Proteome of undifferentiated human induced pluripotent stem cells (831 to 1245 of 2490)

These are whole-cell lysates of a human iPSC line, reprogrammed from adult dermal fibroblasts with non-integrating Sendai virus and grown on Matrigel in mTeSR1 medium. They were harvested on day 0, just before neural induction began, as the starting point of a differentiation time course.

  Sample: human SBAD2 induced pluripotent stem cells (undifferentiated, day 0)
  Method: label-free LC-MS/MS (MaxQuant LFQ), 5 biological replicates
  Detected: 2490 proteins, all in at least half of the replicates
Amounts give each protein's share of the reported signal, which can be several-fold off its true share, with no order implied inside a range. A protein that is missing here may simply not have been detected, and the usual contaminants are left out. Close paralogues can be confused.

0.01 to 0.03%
Fatty acid CoA ligase Acsl3 (ACSL3) [O95573]; Alpha-centractin (ACTR1A) [P61163]; Adhesion G protein-coupled receptor L2 (ADGRL2) [O95490]; Activity-dependent neuroprotector homeobox protein (ADNP) [Q9H2P0]; Adenylosuccinate lyase (ADSL) [P30566]; Afadin (AFDN) [P55196]; Mitochondrial inner membrane m-AAA protease component AFG3L2 (AFG3L2) [Q9Y4W6]; Allograft inflammatory factor 1-like (AIF1L) [Q9BQI0]; Apoptosis-inducing factor 1, mitochondrial (AIFM1) [O95831]; Adenylate kinase 2, mitochondrial (AK2) [P54819]; Adenylate kinase 4, mitochondrial (AK4) [P27144]; Aldehyde dehydrogenase X, mitochondrial (ALDH1B1) [P30837]; Delta-1-pyrroline-5-carboxylate dehydrogenase, mitochondrial (ALDH4A1) [P30038]; Alkaline phosphatase, tissue-nonspecific isozyme (ALPL) [P05186]; Acidic leucine-rich nuclear phosphoprotein 32 family member B (ANP32B) [Q92688]; Acidic leucine-rich nuclear phosphoprotein 32 family member E (ANP32E) [Q9BTT0]; Adipocyte plasma membrane-associated protein (APMAP) [Q9HDC9]; ADP-ribosylation factor 5 (ARF5) [P84085].
AT-rich interactive domain-containing protein 1A (ARID1A) [O14497]; Actin-related protein 2/3 complex subunit 4 (ARPC4) [P59998]; ATPase family AAA domain-containing protein 3A (ATAD3A) [Q9NVI7]; Sodium/potassium-transporting ATPase subunit beta-3 (ATP1B3) [P54709]; ATP synthase F(1) complex subunit delta, mitochondrial (ATP5F1D) [P30049]; ATP synthase F(0) complex subunit f, mitochondrial (ATP5MF) [P56134]; ATP synthase F(0) complex subunit g, mitochondrial (ATP5MG) [O75964]; ATP synthase peripheral stalk subunit F6, mitochondrial (ATP5PF) [P18859]; V-type proton ATPase subunit B, brain isoform (ATP6V1B2) [P21281]; Ataxin-10 (ATXN10) [Q9UBB4]; Large proline-rich protein BAG6 (BAG6) [P46379]; Branched-chain-amino-acid aminotransferase, cytosolic (BCAT1) [P54687]; BRCA2 and CDKN1A-interacting protein (BCCIP) [Q9P287]; BolA-like protein 2 (BOLA2) [Q9H3K6]; Ribosome biogenesis protein BOP1 (BOP1) [Q14137]; Uncharacterized protein C11orf98 (C11orf98) [E9PRG8]; Calpain small subunit 1 (CAPNS1) [P04632]; Calcium-regulated heat-stable protein 1 (CARHSP1) [Q9Y2V2].
Cysteine--tRNA ligase, cytoplasmic (CARS1) [P49589]; Caspase-3 (CASP3) [P42574]; PAT complex subunit CCDC47 (CCDC47) [Q96A33]; Cell division control protein 42 homolog (CDC42) [P60953]; Cell division cycle 5-like protein (CDC5L) [Q99459]; CCAAT/enhancer-binding protein zeta (CEBPZ) [Q03701]; MICOS complex subunit MIC19 (CHCHD3) [Q9NX63]; Calcium homeostasis endoplasmic reticulum protein (CHERP) [Q8IWX8]; Charged multivesicular body protein 4b (CHMP4B) [Q9H444]; Anamorsin (CIAPIN1) [Q6FI81]; CCHC-type zinc finger nucleic acid binding protein (CNBP) [P62633]; Coatomer subunit gamma-1 (COPG1) [Q9Y678]; Coatomer subunit gamma-2 (COPG2) [Q9UBF2]; COP9 signalosome complex subunit 3 (COPS3) [Q9UNS2]; COP9 signalosome complex subunit 4 (COPS4) [Q9BT78]; Coronin-1B (CORO1B) [Q9BR76]; Cytochrome c oxidase subunit 5B, mitochondrial (COX5B) [P10606]; Copine-3 (CPNE3) [O75131].
Crk-like protein (CRKL) [P46109]; Coxsackievirus and adenovirus receptor (CXADR) [P78310]; Cytoplasmic FMR1-interacting protein 1 (CYFIP1) [Q7L576]; Dynactin subunit 1 (DCTN1) [Q14203]; Dynactin subunit 2 (DCTN2) [Q13561]; Dolichyl-diphosphooligosaccharide--protein glycosyltransferase 48 kDa subunit (DDOST) [P39656]; ATP-dependent RNA helicase DDX18 (DDX18) [Q9NVP1]; Probable ATP-dependent RNA helicase DDX23 (DDX23) [Q9BUQ8]; Probable ATP-dependent RNA helicase DDX27 (DDX27) [Q96GQ7]; ATP-dependent RNA helicase DDX42 (DDX42) [Q86XP3]; Delta(24)-sterol reductase (DHCR24) [Q15392]; 7-dehydrocholesterol reductase (DHCR7) [Q9UBM7]; H/ACA ribonucleoprotein complex subunit DKC1 (DKC1) [O60832]; Dihydrolipoyllysine-residue acetyltransferase component of pyruvate dehydrogenase complex, mitochondrial (DLAT) [P10515]; Dihydrolipoyllysine-residue succinyltransferase component of 2-oxoglutarate dehydrogenase complex, mitochondrial (DLST) [P36957]; DnaJ homolog subfamily A member 1 (DNAJA1) [P31689]; DnaJ homolog subfamily B member 11 (DNAJB11) [Q9UBS4]; DnaJ homolog subfamily C member 8 (DNAJC8) [O75937].
Dynamin-2 (DNM2) [P50570]; DNA (cytosine-5)-methyltransferase 3A (DNMT3A) [Q9Y6K1]; Developmentally-regulated GTP-binding protein 1 (DRG1) [Q9Y295]; Cytoplasmic dynein 1 intermediate chain 2 (DYNC1I2) [Q13409]; Cytoplasmic dynein 1 light intermediate chain 1 (DYNC1LI1) [Q9Y6G9]; Dynein light chain 1, cytoplasmic (DYNLL1) [P63167]; Dynein light chain 2, cytoplasmic (DYNLL2) [Q96FJ2]; Delta(3,5)-Delta(2,4)-dienoyl-CoA isomerase, mitochondrial (ECH1) [Q13011]; Enhancer of mRNA-decapping protein 4 (EDC4) [Q6P2E9]; Eukaryotic translation initiation factor 2A (EIF2A) [Q9BY44]; Eukaryotic translation initiation factor 3 subunit H (EIF3H) [O15372]; Eukaryotic translation initiation factor 3 subunit J (EIF3J) [O75822]; Eukaryotic translation initiation factor 3 subunit K (EIF3K) [Q9UBQ5]; Eukaryotic translation initiation factor 3 subunit M (EIF3M) [Q7L2H7]; Eukaryotic initiation factor 4A-II (EIF4A2) [Q14240]; Eukaryotic translation initiation factor 4E (EIF4E) [P06730]; Eukaryotic translation initiation factor 5 (EIF5) [P55010]; Eukaryotic translation initiation factor 5B (EIF5B) [O60841].
Emerin (EMD) [P50402]; Echinoderm microtubule-associated protein-like 4 (EML4) [Q9HC35]; Alpha-endosulfine (ENSA) [O43768]; Epithelial cell adhesion molecule (EPCAM) [P16422]; Electron transfer flavoprotein subunit alpha, mitochondrial (ETFA) [P13804]; Junctional adhesion molecule A (F11R) [Q9Y624]; Acyl-CoA 6-desaturase (FADS2) [O95864]; Phenylalanine--tRNA ligase alpha subunit (FARSA) [Q9Y285]; Fibroblast growth factor 2 (FGF2) [P09038]; Peptidyl-prolyl cis-trans isomerase FKBP1A (FKBP1A) [P62942]; Peptidyl-prolyl cis-trans isomerase FKBP8 (FKBP8) [Q14318]; Glucose-6-phosphate 1-dehydrogenase (G6PD) [P11413]; Neuromodulin (GAP43) [P17677]; Transcriptional repressor p66-alpha (GATAD2A) [Q86YP4]; Gem-associated protein 5 (GEMIN5) [Q8TEQ6]; Gamma-glutamylcyclotransferase (GGCT) [O75223]; PDZ domain-containing protein GIPC1 (GIPC1) [O14908]; Glutaminase kidney isoform, mitochondrial (GLS) [O94925].
Golgi membrane protein 1 (GOLM1) [Q8NBJ4]; COP9 signalosome complex subunit 1 (GPS1) [Q13098]; Growth factor receptor-bound protein 2 (GRB2) [P62993]; Gelsolin (GSN) [P06396]; Glutathione reductase, mitochondrial (GSR) [P00390]; Histone H1.10 (H1-10) [Q92522]; Histone H1.2 (H1-2) [P16403]; Very-long-chain (3R)-3-hydroxyacyl-CoA dehydratase 3 (HACD3) [Q9P035]; Hydroxyacyl-coenzyme A dehydrogenase, mitochondrial (HADH) [Q16836]; Trifunctional enzyme subunit beta, mitochondrial (HADHB) [P55084]; Histone acetyltransferase type B catalytic subunit (HAT1) [O14929]; Hepatoma-derived growth factor-related protein 2 (HDGFL2) [Q7Z4V5]; Lymphoid-specific helicase (HELLS) [Q9NRZ9]; Signal peptide peptidase (HM13) [Q8TCT9]; Heterogeneous nuclear ribonucleoprotein H2 (HNRNPH2) [P55795]; Isopentenyl-diphosphate Delta-isomerase 1 (IDI1) [Q13907]; Cation-independent mannose-6-phosphate receptor (IGF2R) [P11717]; Protein Red (IK) [Q13123].
Importin-4 (IPO4) [Q8TEX9]; Immunity-related GTPase family Q protein (IRGQ) [Q8WZA9]; IST1 homolog (IST1) [P53990]; Lysine-specific histone demethylase 1A (KDM1A) [O60341]; Kinesin-like protein KIFC1 (KIFC1) [Q9BW19]; Kinesin light chain 1 (KLC1) [Q07866]; Importin subunit alpha-3 (KPNA4) [O00629]; Kinectin (KTN1) [Q86UP2]; Lysosome-associated membrane glycoprotein 1 (LAMP1) [P11279]; Cytosol aminopeptidase (LAP3) [P28838]; Leucine-rich repeat-containing protein 59 (LRRC59) [Q96AG4]; Luc7-like protein 3 (LUC7L3) [O95232]; Acyl-protein thioesterase 1 (LYPLA1) [O75608]; Acyl-protein thioesterase 2 (LYPLA2) [O95372]; Mitogen-activated protein kinase kinase kinase kinase 4 (MAP4K4) [O95819]; Mitogen-activated protein kinase 1 (MAPK1) [P28482]; Methionine adenosyltransferase 2 subunit beta (MAT2B) [Q9NZL9]; Large ribosomal subunit protein bL12m (MRPL12) [P52815].
Cytochrome c oxidase subunit 2 (MT-CO2) [P00403]; Mitochondrial carrier homolog 2 (MTCH2) [Q9Y6C9]; Bifunctional methylenetetrahydrofolate dehydrogenase/cyclohydrolase, mitochondrial (MTHFD2) [P13995]; N-alpha-acetyltransferase 50 (NAA50) [Q9GZZ1]; Nicotinamide phosphoribosyltransferase (NAMPT) [P43490]; RNA cytidine acetyltransferase (NAT10) [Q9H0A0]; Nuclear cap-binding protein subunit 1 (NCBP1) [Q09161]; NADH dehydrogenase [ubiquinone] iron-sulfur protein 4, mitochondrial (NDUFS4) [O43181]; MKI67 FHA domain-interacting nucleolar phosphoprotein (NIFK) [Q9BYG3]; Glycylpeptide N-tetradecanoyltransferase 1 (NMT1) [P30419]; Nucleolar protein 6 (NOL6) [Q9H6R4]; BOS complex subunit NOMO1 (NOMO1) [Q15155]; Nucleoplasmin-3 (NPM3) [O75607]; Nuclear ubiquitous casein and cyclin-dependent kinase substrate 1 (NUCKS1) [Q9H1E3]; ADP-sugar pyrophosphatase (NUDT5) [Q9UKK9]; Nuclear pore complex protein Nup133 (NUP133) [Q8WUM0]; Nuclear pore complex protein Nup155 (NUP155) [O75694]; Nuclear pore complex protein Nup205 (NUP205) [Q92621].
Nuclear pore complex protein Nup214 (NUP214) [P35658]; Nucleoporin NUP35 (NUP35) [Q8NFH5]; Nuclear pore complex protein Nup50 (NUP50) [Q9UKX7]; Nuclear pore complex protein Nup98-Nup96 (NUP98) [P52948]; Nuclear transport factor 2 (NUTF2) [P61970]; 2-oxoglutarate dehydrogenase complex component E1 (OGDH) [Q02218]; Dynamin-like GTPase OPA1, mitochondrial (OPA1) [O60313]; Prolyl 3-hydroxylase 1 (P3H1) [Q32P28]; Platelet-activating factor acetylhydrolase IB subunit alpha2 (PAFAH1B2) [P68402]; Bifunctional 3'-phosphoadenosine 5'-phosphosulfate synthase 1 (PAPSS1) [O43252]; Phosphoenolpyruvate carboxykinase [GTP], mitochondrial (PCK2) [Q16822]; Protein-L-isoaspartate(D-aspartate) O-methyltransferase (PCMT1) [P22061]; Programmed cell death protein 5 (PDCD5) [O14737]; 2',5'-phosphodiesterase 12 (PDE12) [Q6L8Q7]; Pescadillo homolog (PES1) [O00541]; Prefoldin subunit 5 (PFDN5) [Q99471]; ATP-dependent 6-phosphofructokinase, muscle type (PFKM) [P08237]; Profilin-2 (PFN2) [P35080].
Serine/threonine-protein phosphatase PGAM5, mitochondrial (PGAM5) [Q96HS1]; Phosphoglucomutase-1 (PGM1) [P36871]; Phosphopentomutase (PGM2) [Q96G03]; Peptidyl-prolyl cis-trans isomerase NIMA-interacting 4 (PIN4) [Q9Y237]; Phospholipase A-2-activating protein (PLAA) [Q9Y263]; 1-phosphatidylinositol 4,5-bisphosphate phosphodiesterase beta-3 (PLCB3) [Q01970]; 5'-3' exonuclease PLD3 (PLD3) [Q8IV08]; Plectin (PLEC) [Q15149]; Mitochondrial-processing peptidase subunit beta (PMPCB) [O75439]; Purine nucleoside phosphorylase (PNP) [P00491]; Polymerase delta-interacting protein 3 (POLDIP3) [Q9BY77]; DNA-directed RNA polymerase II subunit RPB1 (POLR2A) [P24928]; DNA-directed RNA polymerase II subunit RPB2 (POLR2B) [P30876]; DNA-directed RNA polymerases I, II, and III subunit RPABC1 (POLR2E) [P19388]; NADPH--cytochrome P450 reductase (POR) [P16435]; Amidophosphoribosyltransferase (PPAT) [Q06203]; Peptidyl-prolyl cis-trans isomerase-like 1 (PPIL1) [Q9Y3C6]; Serine/threonine-protein phosphatase 2A 55 kDa regulatory subunit B alpha isoform (PPP2R2A) [P63151].
Protein arginine N-methyltransferase 5 (PRMT5) [O14744]; Pre-mRNA-processing factor 40 homolog A (PRPF40A) [O75400]; Pre-mRNA-processing factor 6 (PRPF6) [O94906]; Proteasome subunit alpha type-2 (PSMA2) [P25787]; Proteasome subunit beta type-3 (PSMB3) [P49720]; 26S proteasome non-ATPase regulatory subunit 5 (PSMD5) [Q16401]; 26S proteasome non-ATPase regulatory subunit 7 (PSMD7) [P51665]; Pumilio homolog 1 (PUM1) [Q14671]; Pyrroline-5-carboxylate reductase 2 (PYCR2) [Q96C36]; Glycogen phosphorylase, brain form (PYGB) [P11216]; Partner of Y14 and mago (PYM1) [Q9BRP8]; KH domain-containing RNA-binding protein QKI (QKI) [Q96PU8]; Ras-related protein Rab-1B (RAB1B/RAB1C) [Q9H0U4]; DNA repair protein RAD50 (RAD50) [Q92878]; Ran-binding protein 3 (RANBP3) [Q9H6Z4]; Ras-related protein Rap-1b (RAP1B/RAP1BL) [P61224]; Histone-binding protein RBBP7 (RBBP7) [Q16576]; RNA-binding protein 12 (RBM12) [Q9NTZ6].
RNA-binding protein 39 (RBM39) [Q14498]; RNA-binding protein with multiple splicing (RBPMS) [Q93062]; RNA-binding protein with multiple splicing 2 (RBPMS2) [Q6ZRY4]; Reticulocalbin-2 (RCN2) [Q14257]; Replication factor C subunit 4 (RFC4) [P35249]; Telomere-associated protein RIF1 (RIF1) [Q5UIP0]; Ribonuclease inhibitor (RNH1) [P13489]; RNA-binding protein with serine-rich domain 1 (RNPS1) [Q15287]; RNA-binding protein RO60 (RO60) [P10155]; Replication protein A 32 kDa subunit (RPA2) [P15927]; Large ribosomal subunit protein eL43 (RPL37A) [P61513]; Ras-related protein R-Ras2 (RRAS2) [P62070]; Ribonucleoside-diphosphate reductase large subunit (RRM1) [P23921]; Ribosome biogenesis regulatory protein homolog (RRS1) [Q15050]; RNA transcription, translation and transport factor protein (RTRAF) [Q9Y224]; RING1 and YY1-binding protein (RYBP) [Q8N488]; Protein S100-A11 (S100A11) [P31949]; Sal-like protein 4 (SALL4) [Q9UJQ4].
Histone deacetylase complex subunit SAP18 (SAP18) [O00422]; Small COPII coat GTPase SAR1A (SAR1A) [Q9NR31]; U4/U6.U5 tri-snRNP-associated protein 1 (SART1) [O43290]; Spliceosome associated factor 3, U4/U6 recycling protein (SART3) [Q15020]; Sterol carrier protein 2 (SCP2) [P22307]; Secernin-1 (SCRN1) [Q12765]; Protein SEC13 homolog (SEC13) [P55735]; Protein transport protein Sec23A (SEC23A) [Q15436]; Protein transport protein Sec31A (SEC31A) [O94979]; Splicing factor 3A subunit 2 (SF3A2) [Q15428]; Sideroflexin-1 (SFXN1) [Q9H9B4]; Small glutamine-rich tetratricopeptide repeat-containing protein alpha (SGTA) [O43765]; Endophilin-A2 (SH3GL1) [Q99961]; Neutral amino acid transporter B(0) (SLC1A5) [Q15758]; Equilibrative nucleoside transporter 1 (SLC29A1) [Q99808]; Solute carrier family 2, facilitated glucose transporter member 1 (SLC2A1) [P11166]; SAFB-like transcription modulator (SLTM) [Q9NWH9]; SWI/SNF-related matrix-associated actin-dependent regulator of chromatin subfamily A member 4 (SMARCA4) [P51532].
SWI/SNF complex subunit SMARCC1 (SMARCC1) [Q92922]; SWI/SNF complex subunit SMARCC2 (SMARCC2) [Q8TAQ2]; Structural maintenance of chromosomes protein 2 (SMC2) [O95347]; WD40 repeat-containing protein SMU1 (SMU1) [Q2TAY7]; Synaptosomal-associated protein 23 (SNAP23) [O00161]; U5 small nuclear ribonucleoprotein 40 kDa protein (SNRNP40) [Q96DI7]; Small nuclear ribonucleoprotein Sm D1 (SNRPD1) [P62314]; SNW domain-containing protein 1 (SNW1) [Q13573]; Superoxide dismutase [Cu-Zn] (SOD1) [P00441]; Transcription factor SOX-2 (SOX2) [P48431]; Spartin (SPART) [Q8N0X7]; Spermidine synthase (SRM) [P19623]; Signal recognition particle subunit SRP68 (SRP68) [Q9UHB9]; Double-stranded RNA-binding protein Staufen homolog 1 (STAU1) [O95793]; Serine/threonine-protein kinase 26 (STK26) [Q9P289]; Transcription elongation factor SPT5 (SUPT5H) [O00267]; Tubulin-folding cofactor B (TBCB) [Q99426]; Transducin beta-like protein 3 (TBL3) [Q12788].
Protein TFG (TFG) [Q92734]; THUMP domain-containing protein 1 (THUMPD1) [Q9NXG2]; Cytotoxic granule associated RNA binding protein TIA1 (TIA1) [P31483]; Mitochondrial import inner membrane translocase subunit Tim13 (TIMM13) [Q9Y5L4]; Mitochondrial import inner membrane translocase subunit TIM44 (TIMM44) [O43615]; Translation machinery-associated protein 7 (TMA7) [Q9Y2S6]; Thymosin beta-15B (TMSB15B/TMSB15A) [P0CG35]; Transportin-3 (TNPO3) [Q9Y5L0]; Mitochondrial import receptor subunit TOM40 homolog (TOMM40) [O96008]; Mitochondrial import receptor subunit TOM70 (TOMM70) [O94826]; TP53-binding protein 1 (TP53BP1) [Q12888]; Translin (TSN) [Q15631]; Alpha-taxilin (TXLNA) [P40222]; Thioredoxin domain-containing protein 12 (TXNDC12) [O95881]; Thioredoxin domain-containing protein 17 (TXNDC17) [Q9BRA2]; U2 snRNP-associated SURP motif-containing protein (U2SURP) [O15042]; Ubiquitin-conjugating enzyme E2 D3 (UBE2D3) [P61077]; Ubiquitin-conjugating enzyme E2 K (UBE2K) [P61086].
NEDD8-conjugating enzyme Ubc12 (UBE2M) [P61081]; (E3-independent) E2 ubiquitin-conjugating enzyme (UBE2O) [Q9C0C9]; Ubiquilin-4 (UBQLN4) [Q9NRR5]; Nucleolar transcription factor 1 (UBTF) [P17480]; Ubiquitin carboxyl-terminal hydrolase 10 (USP10) [Q14694]; Vesicle-associated membrane protein-associated protein A (VAPA) [Q9P0L0]; WD repeat and HMG-box DNA-binding protein 1 (WDHD1) [O75717]; Exportin-7 (XPO7) [Q9UIA9]; 5'-3' exoribonuclease 2 (XRN2) [Q9H0D6]; Transcriptional coactivator YAP1 (YAP1) [P46937]; YLP motif-containing protein 1 (YLPM1) [P49750]; Zinc finger CCCH-type antiviral protein 1 (ZC3HAV1) [Q7Z2W4]; BUB3-interacting and GLEBS motif-containing protein ZNF207 (ZNF207) [O43670]; DBIRD complex subunit ZNF326 (ZNF326) [Q5BKZ1].

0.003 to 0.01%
Medium-chain specific acyl-CoA dehydrogenase, mitochondrial (ACADM) [P11310]; Acetyl-CoA acetyltransferase, mitochondrial (ACAT1) [P24752]; AP-1 complex subunit beta-1 (AP1B1) [Q10567]; Rho GTPase-activating protein 1 (ARHGAP1) [Q07960]; Actin-related protein 2/3 complex subunit 1A (ARPC1A) [Q92747]; Atlastin-2 (ATL2) [Q8NHH9]; Bleomycin hydrolase (BLMH) [Q13867]; F-actin-capping protein subunit alpha-2 (CAPZA2) [P47755]; Histone-arginine methyltransferase CARM1 (CARM1) [Q86X55]; CD2-associated protein (CD2AP) [Q9Y5K6]; Cyclin-dependent kinase 11B (CDK11B/CDK11A) [P21127]; CCR4-NOT transcription complex subunit 1 (CNOT1) [A5YKK6]; Cleavage stimulation factor subunit 2 tau variant (CSTF2T) [Q9H0L4]; Beta-catenin-like protein 1 (CTNNBL1) [Q8WYA6]; Cytochrome b5 (CYB5A) [P00167]; D-dopachrome decarboxylase (DDT/DDTL) [P30046]; ATP-dependent DNA/RNA helicase DHX36 (DHX36) [Q9H2U1]; Protein diaphanous homolog 1 (DIAPH1) [O60610]; Dynamin-1-like protein (DNM1L) [O00429]; Gamma-enolase (ENO2) [P09104]; Endoplasmic reticulum resident protein 44 (ERP44) [Q9BS26]; S-formylglutathione hydrolase (ESD) [P10768]; Pre-mRNA 3'-end-processing factor FIP1 (FIP1L1) [Q6UN15]; Peptidyl-prolyl cis-trans isomerase FKBP5 (FKBP5) [Q13451]; Formin-binding protein 1-like (FNBP1L) [Q5T0N5]; Gigaxonin (GAN) [Q9H2C0].
Rab GDP dissociation inhibitor alpha (GDI1) [P31150]; Glutathione S-transferase omega-1 (GSTO1) [P78417]; General transcription factor IIF subunit 2 (GTF2F2) [P13984]; Histone H2A type 1-A (H2AC1/H2AX) [Q96QV6]; Histidine--tRNA ligase, cytoplasmic (HARS1) [P12081]; Haloacid dehalogenase-like hydrolase domain-containing 5 (HDHD5) [Q9BXW7]; Hypoxanthine-guanine phosphoribosyltransferase (HPRT1) [P00492]; Lysine-specific demethylase 3B (KDM3B) [Q7LBC6]; Kinesin-like protein KIF2A (KIF2A) [O00139]; Importin subunit alpha-4 (KPNA3) [O00505]; Importin subunit alpha-7 (KPNA6) [O60684]; DNA ligase 1 (LIG1) [P18858]; DNA ligase 3 (LIG3) [P49916]; Protein ERGIC-53 (LMAN1) [P49257]; Vesicular integral-membrane protein VIP36 (LMAN2) [Q12907]; Prolow-density lipoprotein receptor-related protein 1 (LRP1) [Q07954]; Putative RNA-binding protein Luc7-like 1 (LUC7L) [Q9NQ29]; Mesencephalic astrocyte-derived neurotrophic factor (MANF) [P55145]; Dual specificity mitogen-activated protein kinase kinase 2 (MAP2K2) [P36507]; NAD-dependent malic enzyme, mitochondrial (ME2) [P23368]; LRP chaperone MESD (MESD) [Q14696]; Microsomal glutathione S-transferase 1 (MGST1) [P10620]; Malectin (MLEC) [Q14165]; Helicase MOV-10 (MOV10) [Q9HCE1]; 3-mercaptopyruvate sulfurtransferase (MPST) [P25325]; Metastasis-associated protein MTA2 (MTA2) [O94776].
Myelin expression factor 2 (MYEF2) [Q9P2K5]; MYG1 exonuclease (MYG1) [Q9HB07]; N-alpha-acetyltransferase 10 (NAA10) [P41227]; Alpha-soluble NSF attachment protein (NAPA) [P54920]; Nucleolar protein 16 (NOP16) [Q9Y3C1]; Nucleobindin-1 (NUCB1) [Q02818]; NudC domain-containing protein 1 (NUDCD1) [Q96RS6]; Diphosphoinositol polyphosphate phosphohydrolase 3-beta (NUDT11) [Q96G61]; FMR1-interacting protein NUFIP2 (NUFIP2) [Q7Z417]; Nucleoporin Nup37 (NUP37) [Q8NFH4]; Nuclear pore complex protein Nup88 (NUP88) [Q99567]; UDP-N-acetylglucosamine--peptide N-acetylglucosaminyltransferase 110 kDa subunit (OGT) [O15294]; Prolyl 4-hydroxylase subunit alpha-1 (P4HA1) [P13674]; Protein PBDC1 (PBDC1) [Q9BVG4]; PDZ and LIM domain protein 5 (PDLIM5) [Q96HC4]; Xaa-Pro dipeptidase (PEPD) [P12955]; 6-phosphogluconolactonase (PGLS) [O95336]; PHD finger protein 6 (PHF6) [Q8IWS0]; 14 kDa phosphohistidine phosphatase (PHPT1) [Q9NRX4]; Phosphatidylinositol transfer protein beta isoform (PITPNB) [P48739]; DNA polymerase delta catalytic subunit (POLD1) [P28340]; Peptidyl-prolyl cis-trans isomerase D (PPID) [Q08752]; Palmitoyl-protein thioesterase 1 (PPT1) [P50897]; Phosphoribosyl pyrophosphate synthase-associated protein 2 (PRPSAP2) [O60256]; 26S proteasome non-ATPase regulatory subunit 8 (PSMD8) [P48556]; Serine/threonine-protein phosphatase 2A activator (PTPA) [Q15257].
Ras-related protein Rab-2A (RAB2A) [P61019]; Ras-related protein Ral-A (RALA) [P11233]; Replication factor C subunit 2 (RFC2) [P35250]; RNA polymerase-associated protein RTF1 homolog (RTF1) [Q92541]; Reticulon-3 (RTN3) [O95197]; Sec1 family domain-containing protein 1 (SCFD1) [Q8WVM8]; Protein transport protein Sec23B (SEC23B) [Q15437]; Serpin B9 (SERPINB9) [P50453]; Adapter SH3BGRL (SH3BGRL) [O75368]; SH3 domain-binding glutamic acid-rich-like protein 3 (SH3BGRL3) [Q9H299]; Mitochondrial 2-oxoglutarate/malate carrier protein (SLC25A11) [Q02978]; ADP/ATP translocase 3 (SLC25A6) [P12236]; Superoxide dismutase [Mn], mitochondrial (SOD2) [P04179]; Signal peptidase complex subunit 2 (SPCS2) [Q15005]; Serine/arginine-rich splicing factor 11 (SRSF11) [Q05519]; Spermatid perinuclear RNA-binding protein (STRBP) [Q96SI9]; Dolichyl-diphosphooligosaccharide--protein glycosyltransferase subunit STT3A (STT3A) [P46977]; Succinate--CoA ligase [ADP/GDP-forming] subunit alpha, mitochondrial (SUCLG1) [P53597]; Symplekin (SYMPK) [Q92797]; Transforming acidic coiled-coil-containing protein 3 (TACC3) [Q9Y6A5]; Tubulin-specific chaperone D (TBCD) [Q9BTW9]; Mitochondrial import inner membrane translocase subunit Tim9 (TIMM9) [Q9Y5J7]; Tropomodulin-3 (TMOD3) [Q9NYL9]; Tumor protein D54 (TPD52L2) [O43399]; Tropomyosin beta chain (TPM2) [P07951]; tRNA methyltransferase 10 homolog C (TRMT10C) [Q7L0Y3].
Gamma-taxilin (TXLNG) [Q9NUQ3]; Ubiquitin-associated protein 2 (UBAP2) [Q5T6F2]; Ubiquilin-1 (UBQLN1) [Q9UMX0]; Vesicle-associated membrane protein-associated protein B/C (VAPB) [O95292]; WW domain-binding protein 11 (WBP11) [Q9Y2W2]; Ribosome biogenesis protein WDR12 (WDR12) [Q9GZL7]; WD repeat-containing protein 43 (WDR43) [Q15061]; WD repeat-containing protein 5 (WDR5) [P61964]; Zinc finger CCCH domain-containing protein 14 (ZC3H14) [Q6PJT7].